Title: TG 16:0_16:0_22:0

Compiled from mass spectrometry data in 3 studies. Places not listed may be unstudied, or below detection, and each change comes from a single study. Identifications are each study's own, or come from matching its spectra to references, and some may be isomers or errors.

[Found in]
- skeletal muscle (Danio rerio): 1 study
- blood plasma (Homo sapiens): 1 study

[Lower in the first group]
- adipose tissue of wild-caught male Mozambique tilapia from Loskop Dam | pansteatitis vs healthy, in males | 2.9x (n=9)